## DGKZ Diacylglycerol kinase in Gallus gallus [A0A3Q2U0J6]

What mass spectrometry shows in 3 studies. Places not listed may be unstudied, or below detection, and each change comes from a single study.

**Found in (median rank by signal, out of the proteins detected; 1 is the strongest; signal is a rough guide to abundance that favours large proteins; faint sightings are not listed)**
midbrain	rank 2900 of 5800 (1 study)
bursa of Fabricius (Gallus gallus with Reticuloendotheliosis virus)	rank 2900 of 5600 (1 study)
liver	rank 3000 of 5300 (1 study)